Title: RNA-crosslinked proteins (OOPS interface) of uninduced mouse iKras pancreatic cancer cells (1 to 217 of 2175)

Cells from an inducible mouse model of pancreatic ductal adenocarcinoma carry oncogenic Kras G12D under doxycycline control. Here they were grown without doxycycline, so the mutant Kras is off. Proteins bound to RNA were fixed to it by UV-C crosslinking and recovered by orthogonal organic phase separation (OOPS). In this method, phenol-chloroform extraction collects RNA-crosslinked proteins at the interface between the aqueous and organic phases.

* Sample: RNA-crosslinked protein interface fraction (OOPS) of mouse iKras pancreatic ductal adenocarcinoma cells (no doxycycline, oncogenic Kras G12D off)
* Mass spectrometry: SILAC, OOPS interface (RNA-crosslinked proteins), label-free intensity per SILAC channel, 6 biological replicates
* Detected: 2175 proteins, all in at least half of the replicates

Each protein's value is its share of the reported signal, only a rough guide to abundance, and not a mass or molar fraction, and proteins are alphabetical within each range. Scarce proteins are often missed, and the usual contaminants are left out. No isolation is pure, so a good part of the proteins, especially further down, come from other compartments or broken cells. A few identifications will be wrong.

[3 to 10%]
AHNAK nucleoprotein (Ahnak).

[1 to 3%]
Actin, cytoplasmic 2 (Actg1): known location: cytoplasm and cytoskeleton; ELAV-like protein 1 (Elavl1): known location: cytoplasm and nucleus; Far upstream element (FUSE) binding protein 3 (Fubp3); Heterogeneous nuclear ribonucleoprotein A1 (Hnrnpa1): known location: nucleus and cytoplasm; Heterogeneous nuclear ribonucleoproteins A2/B1 (Hnrnpa2b1): known location: nucleus and nucleoplasm; Heterogeneous nuclear ribonucleoprotein A3 (Hnrnpa3): known location: nucleus; Heterogeneous nuclear ribonucleoproteins C1/C2 (Hnrnpc): known location: nucleus; Heterogeneous nuclear ribonucleoprotein F (Hnrnpf): known location: nucleus and nucleoplasm; Heterogeneous nuclear ribonucleoprotein K (Hnrnpk): known location: cytoplasm and nucleus; Heterogeneous nuclear ribonucleoprotein M (Hnrnpm): known location: nucleus; Heterogeneous nuclear ribonucleoprotein U (Hnrnpu): known location: nucleus and chromosome; Far upstream element-binding protein 2 (Khsrp): known location: nucleus and cytoplasm; Myosin-9 (Myh9): known location: cytoplasm and cytoskeleton; Nucleolin (Ncl): known location: nucleus and nucleolus; Polypyrimidine tract-binding protein 1 (Ptbp1): known location: nucleus; Large ribosomal subunit protein uL18 (Rpl5): known location: cytoplasm and nucleus.
Large ribosomal subunit protein uL2 (Rpl8): known location: cytoplasm; Small ribosomal subunit protein uS5 (Rps2): known location: cytoplasm and nucleus; Heterogeneous nuclear ribonucleoprotein Q (Syncrip): known location: nucleus and nucleoplasm; Tubulin beta-5 chain (Tubb5): known location: cytoplasm and cytoskeleton.

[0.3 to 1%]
Alpha-actinin-1 (Actn1): known location: cytoplasm and cytoskeleton; THO complex subunit 4 (Alyref/Alyref2): known location: nucleus and cytoplasm; Clusterin (Clu): known location: secreted and nucleus; Probable ATP-dependent RNA helicase DDX17 (Ddx17): known location: nucleus and nucleolus; ATP-dependent RNA helicase DDX3X (Ddx3x/D1Pas1): known location: cell membrane and nucleus; Probable ATP-dependent RNA helicase DDX5 (Ddx5): known location: nucleus and nucleolus; ATP-dependent RNA helicase A (Dhx9): known location: nucleus and nucleoplasm; Elongation factor 2 (Eef2): known location: cytoplasm and nucleus; Alpha-enolase (Eno1): known location: cytoplasm and cell membrane; Fibulin-2 (Fbln2): known location: secreted and extracellular space.
Filamin-A (Flna): known location: cytoplasm and cell cortex; Filamin-B (Flnb): known location: cytoplasm and cell cortex; Fibronectin (Fn1): known location: secreted and extracellular space; RNA-binding protein FUS (Fus): known location: nucleus; High mobility group protein B1 (Hmgb1): known location: nucleus and cytoplasm; Heterogeneous nuclear ribonucleoprotein A/B (Hnrnpab): known location: nucleus and cytoplasm; Heterogeneous nuclear ribonucleoprotein D0 (Hnrnpd): known location: nucleus and cytoplasm; Heterogeneous nuclear ribonucleoprotein H (Hnrnph1): known location: nucleus and nucleoplasm; Heat shock cognate 71 kDa protein (Hspa8): known location: cytoplasm and melanosome; Keratin, type I cytoskeletal 18 (Krt18): known location: nucleus and cytoplasm.
Keratin, type II cytoskeletal 8 (Krt8): known location: cytoplasm and nucleus; Galectin-1 (Lgals1): known location: secreted and extracellular space; Prelamin-A/C (Lmna): known location: nucleus and nucleoplasm; Matrin-3 (Matr3): known location: nucleus; Myelin expression factor 2 (Myef2): known location: nucleus; Non-POU domain-containing octamer-binding protein (Nono): known location: nucleus and nucleolus; Nucleophosmin (Npm1): known location: nucleus and nucleolus; Poly(rC)-binding protein 1 (Pcbp1): known location: nucleus and cytoplasm; Protein disulfide-isomerase A3 (Pdia3): known location: endoplasmic reticulum and melanosome; Plectin (Plec): known location: cytoplasm and cytoskeleton.
Peptidyl-prolyl cis-trans isomerase A (Ppia): known location: cytoplasm and secreted; RNA-binding protein Raly (Raly): known location: nucleus; RNA-binding protein 3 (Rbm3): known location: nucleus and cytoplasm; Large ribosomal subunit protein eL22 (Rpl22): known location: cytoplasm; Large ribosomal subunit protein eL24 (Rpl24): known location: cytoplasm; Large ribosomal subunit protein eL6 (Rpl6): known location: cytoplasm and cytosol; Large ribosomal subunit protein uL30 (Rpl7): known location: cytoplasm; Small ribosomal subunit protein uS19 (Rps15): known location: cytoplasm; Small ribosomal subunit protein eS24 (Rps24): known location: cytoplasm and nucleus; Small ribosomal subunit protein eS7 (Rps7): known location: cytoplasm and cytoskeleton.
Ribosome-binding protein 1 (Rrbp1): known location: endoplasmic reticulum; Splicing factor, proline- and glutamine-rich (Sfpq): known location: nucleus and cytoplasm; Serine/arginine-rich splicing factor 7 (Srsf7): known location: nucleus and cytoplasm; TAR DNA-binding protein 43 (Tardbp): known location: nucleus and cytoplasm; Tropomyosin alpha-3 chain (Tpm3); Tubulin alpha-1B chain (Tuba1b): known location: cytoplasm and cytoskeleton; Vimentin (Vim): known location: cytoplasm and cytoskeleton.

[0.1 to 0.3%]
Alpha-actinin-4 (Actn4): known location: nucleus and cytoplasm; Annexin A1 (Anxa1): known location: nucleus and cytoplasm; Annexin A2 (Anxa2): known location: secreted and extracellular space; Annexin A3 (Anxa3); Bcl-2-associated transcription factor 1 (Bclaf1): known location: cytoplasm and nucleus; Caprin-1 (Caprin1): known location: cytoplasm and cytoplasmic ribonucleoprotein granule; CUGBP Elav-like family member 1 (Celf1): known location: nucleus and cytoplasm; CUGBP Elav-like family member 2 (Celf2): known location: nucleus and cytoplasm; Cofilin-1 (Cfl1): known location: nucleus and cytoplasm; Cytoskeleton-associated protein 4 (Ckap4): known location: endoplasmic reticulum and cell membrane; Cold shock domain-containing protein E1 (Csde1): known location: cytoplasm and stress granule; Catenin alpha-1 (Ctnna1): known location: cytoplasm and cytoskeleton; Catenin delta-1 (Ctnnd1): known location: cell junction and adherens junction; Nucleolar RNA helicase 2 (Ddx21): known location: nucleus and nucleolus; Elongation factor 1-alpha 1 (Eef1a1): known location: cytoplasm and nucleus.
Eukaryotic translation initiation factor 3 subunit A (Eif3a): known location: cytoplasm and cytoskeleton; Eukaryotic translation initiation factor 3 subunit C (Eif3c): known location: cytoplasm; Eukaryotic translation initiation factor 4B (Eif4b); Constitutive coactivator of PPAR-gamma-like protein 1 (FAM120A): known location: cytoplasm and cell membrane; Filamin-C (Flnc): known location: cytoplasm and membrane; Far upstream element-binding protein 1 (Fubp1): known location: nucleus; Ras GTPase-activating protein-binding protein 1 (G3bp1): known location: cytoplasm and cytosol; Glyceraldehyde-3-phosphate dehydrogenase (Gapdh): known location: cytoplasm and cytosol; Histone H2B type 2-B (H2bc18/H2bc4/H2bc9/…): known location: nucleus and chromosome; Vigilin (Hdlbp): known location: cytoplasm and nucleus; Histone H2A type 2-A (Hist2h2aa1): known location: nucleus and chromosome; Heterogeneous nuclear ribonucleoprotein A0 (Hnrnpa0): known location: nucleus; Heterogeneous nuclear ribonucleoprotein H2 (Hnrnph2): known location: nucleus and nucleoplasm; Heterogeneous nuclear ribonucleoprotein Q (Hnrnpr); Heterogeneous nuclear ribonucleoprotein U-like protein 2 (Hnrnpul2): known location: nucleus.
Heat shock protein HSP 90-beta (Hsp90ab1): known location: cytoplasm and melanosome; Endoplasmin (Hsp90b1): known location: endoplasmic reticulum and sarcoplasmic reticulum lumen; Endoplasmic reticulum chaperone BiP (Hspa5): known location: endoplasmic reticulum and melanosome; Stress-70 protein, mitochondrial (Hspa9): known location: mitochondrion and nucleus; Basement membrane-specific heparan sulfate proteoglycan core protein (Hspg2); Insulin-like growth factor 2 mRNA-binding protein 1 (Igf2bp1): known location: nucleus and cytoplasm; Integrin alpha-3 (Itga3): known location: cell membrane and cell projection; Integrin beta-1 (Itgb1): known location: cell membrane and cell projection; KH domain-containing, RNA-binding, signal transduction-associated protein 1 (Khdrbs1): known location: nucleus and cytoplasm; Keratin, type I cytoskeletal 19 (Krt19); Laminin subunit alpha-5 (Lama5): known location: secreted and extracellular space; Laminin subunit beta-2 (Lamb2): known location: secreted and extracellular space; Laminin subunit gamma-1 (Lamc1): known location: secreted and extracellular space; LIM and SH3 domain protein 1 (Lasp1): known location: cytoplasm and cell cortex; Lamin-B1 (Lmnb1): known location: nucleus.
Prolow-density lipoprotein receptor-related protein 1 (Lrp1): known location: cell membrane and membrane; Leucine-rich PPR motif-containing protein, mitochondrial (Lrpprc): known location: mitochondrion and nucleus; Leucine-rich repeat-containing protein 59 (Lrrc59): known location: microsome membrane and endoplasmic reticulum; Putative RNA-binding protein Luc7-like 2 (Luc7l2): known location: nucleus and nucleoplasm; Moesin (Msn): known location: cell membrane and cytoplasm; Myb-binding protein 1A (Mybbp1a): known location: nucleus and nucleolus; Myosin light polypeptide 6 (Myl6); Nidogen-1 (Nid1): known location: secreted and extracellular space; Nucleolar and coiled-body phosphoprotein 1 (Nolc1): known location: nucleus and nucleolus; MLV-related proviral Env polyprotein (P10404): known location: virion membrane and cell membrane; Protein disulfide-isomerase (P4hb): known location: endoplasmic reticulum and melanosome; Proliferation-associated protein 2G4 (Pa2g4): known location: cytoplasm and nucleus; Polyadenylate-binding protein 1 (Pabpc1): known location: cytoplasm and stress granule; Poly(rC)-binding protein 2 (Pcbp2): known location: nucleus and cytoplasm; Protein RRP5 homolog (Pdcd11): known location: nucleus and nucleolus.
Protein disulfide-isomerase A6 (Pdia6): known location: endoplasmic reticulum and cell membrane; Phosphoglycerate kinase 1 (Pgk1): known location: cytoplasm and cytosol; D-3-phosphoglycerate dehydrogenase (Phgdh); Pyruvate kinase PKM (Pkm): known location: cytoplasm and nucleus; Pinin (Pnn): known location: nucleus and cell junction; Peroxiredoxin-1 (Prdx1): known location: cytoplasm; Protein PRRC2A (Prrc2a): known location: cytoplasm and nucleus; RNA-binding protein 14 (Rbm14): known location: nucleus and nucleolus; RNA-binding protein 15 (Rbm15): known location: nucleus and nucleoplasm; RNA-binding protein 47 (Rbm47): known location: nucleus and cytoplasm; RNA binding motif protein, X-linked-like-1 (Rbmxl1): known location: nucleus; Large ribosomal subunit protein eL14 (Rpl14): known location: cytoplasm; Large ribosomal subunit protein eL20 (Rpl18a): known location: cytoplasm; Large ribosomal subunit protein uL24 (Rpl26): known location: cytoplasm; Large ribosomal subunit protein eL27 (Rpl27): known location: cytoplasm and cytosol.
Large ribosomal subunit protein uL15 (Rpl27a): known location: cytoplasm; Large ribosomal subunit protein eL29 (Rpl29): known location: cytoplasm; Large ribosomal subunit protein eL31 (Rpl31): known location: cytoplasm; Large ribosomal subunit protein eL34 (Rpl34): known location: cytoplasm and cytosol; Large ribosomal subunit protein uL4 (Rpl4): known location: cytoplasm; Small ribosomal subunit protein uS17 (Rps11): known location: cytoplasm and nucleus; Small ribosomal subunit protein uS13 (Rps18): known location: cytoplasm; Small ribosomal subunit protein uS10 (Rps20): known location: cytoplasm; Small ribosomal subunit protein eS1 (Rps3a): known location: cytoplasm and nucleus; Small ribosomal subunit protein eS4 (Rps4x): known location: cytoplasm and nucleus; Small ribosomal subunit protein uS2 (Rpsa): known location: cell membrane and cytoplasm; Serine--tRNA ligase, cytoplasmic (Sars1): known location: cytoplasm and nucleus; SERPINE1 mRNA-binding protein 1 (Serbp1): known location: cytoplasm and nucleus; Staphylococcal nuclease domain-containing protein 1 (Snd1): known location: cytoplasm and nucleus; Serine/arginine repetitive matrix protein 2 (Srrm2): known location: nucleus.
Serine/arginine-rich splicing factor 1 (Srsf1): known location: cytoplasm and nucleus; Serine/arginine-rich splicing factor 10 (Srsf10): known location: nucleus; Serine/arginine-rich splicing factor 3 (Srsf3): known location: nucleus and cytoplasm; Serine/arginine-rich splicing factor 5 (Srsf5): known location: nucleus; Lupus La protein homolog (Ssb): known location: nucleus; Thyroid hormone receptor-associated protein 3 (Thrap3): known location: nucleus and nucleoplasm; Nucleolysin TIAR (Tial1); Tubulointerstitial nephritis antigen-like (Tinagl1): known location: secreted; Tight junction protein 1 (Tjp1): known location: cell membrane and cell junction; Tight junction protein 2 (Tjp2): known location: cell junction and adherens junction; Transketolase (Tkt); Talin-1 (Tln1): known location: cell projection and ruffle membrane; Transcription intermediary factor 1-beta (Trim28): known location: nucleus; Tubulin beta-4B chain (Tubb4b): known location: cytoplasm and cytoskeleton; Splicing factor U2AF 65 kDa subunit (U2af2): known location: nucleus.
Ubiquitin-associated protein 2-like (Ubap2l): known location: nucleus and chromosome; Nucleolar transcription factor 1 (Ubtf): known location: nucleus and nucleolus; Regulator of nonsense transcripts 1 (Upf1): known location: cytoplasm and p-body; Vinculin (Vcl): known location: cell membrane and cell junction; 5'-3' exoribonuclease 2 (Xrn2): known location: nucleus and nucleolus; Y-box-binding protein 1 (Ybx1): known location: cytoplasm and nucleus; Zyxin (Zyx): known location: cytoplasm and cytoskeleton.

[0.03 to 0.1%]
CD166 antigen (Alcam): known location: cell membrane and cell projection; Acidic leucine-rich nuclear phosphoprotein 32 family member A (Anp32a): known location: nucleus and cytoplasm; Acidic leucine-rich nuclear phosphoprotein 32 family member B (Anp32b): known location: nucleus; Caldesmon 1 (Cald1); Chloride intracellular channel protein 1 (Clic1): known location: nucleus and cytoplasm; CCHC-type zinc finger nucleic acid binding protein (Cnbp): known location: nucleus and cytoplasm; DAZ-associated protein 1 (Dazap1): known location: cytoplasm and nucleus; Eukaryotic initiation factor 4A-I (Eif4a1): known location: cytoplasm and perinuclear region; Eukaryotic translation initiation factor 5B (Eif5b): known location: cytoplasm.
rRNA 2'-O-methyltransferase fibrillarin (Fbl): known location: nucleus and nucleolus; Histone H3.2 (H3c2): known location: nucleus and chromosome; 60 kDa heat shock protein, mitochondrial (Hspd1): known location: mitochondrion; La-related protein 1 (Larp1): known location: cytoplasm and cytoplasmic granule; Malate dehydrogenase, mitochondrial (Mdh2): known location: mitochondrion; MKI67 FHA domain-interacting nucleolar phosphoprotein (Nifk): known location: nucleus and nucleolus; RNA cytosine C(5)-methyltransferase NSUN2 (Nsun2): known location: nucleus and nucleolus; Protein PRRC2C (Prrc2c): known location: cytoplasm and stress granule; Pumilio homolog 1 (Pum1): known location: cytoplasm and p-body.
Transcriptional regulator protein Pur-beta (Purb): known location: nucleus; Small ribosomal subunit protein RACK1 (Rack1): known location: cell membrane and cytoplasm; Ribosomal protein eL22-like 1 (Rpl22l1); Large ribosomal subunit protein uL23 (Rpl23a): known location: cytoplasm and nucleus; Large ribosomal subunit protein uL29 (Rpl35): known location: cytoplasm; Ubiquitin-ribosomal protein eS31 fusion protein (Rps27a): known location: cytoplasm and nucleus; Small ribosomal subunit protein uS3 (Rps3): known location: cytoplasm and nucleus; Small ribosomal subunit protein eS8 (Rps8): known location: cytoplasm and membrane; Scaffold attachment factor B1 (Safb): known location: nucleus.
Serpin H1 (Serpinh1): known location: endoplasmic reticulum; Splicing factor 1 (Sf1): known location: nucleus; Serine and arginine-rich splicing factor 11 (Srsf11); FACT complex subunit SSRP1 (Ssrp1): known location: nucleus and chromosome; TAF15 RNA polymerase II, TATA box binding protein (TBP)-associated factor (Taf15); Tropomyosin alpha-4 chain (Tpm4): known location: cytoplasm and cytoskeleton; Nucleoprotein TPR (Tpr); Transformer-2 protein homolog alpha (Tra2a): known location: nucleus; Transitional endoplasmic reticulum ATPase (Vcp): known location: cytoplasm and cytosol.
14-3-3 protein theta (Ywhaq): known location: cytoplasm.

The top of the list is dominated by classic RNA-binding proteins: many hnRNPs (A1, A2/B1, A3, C, F, H1, K, M, U), Khsrp, Fubp3, Ptbp1, Elavl1 and nucleolin, together with ribosomal proteins. Abundant cytoskeletal proteins such as Ahnak, cytoplasmic actin, Myh9 and filamins also rank high, which is a common background in interface captures.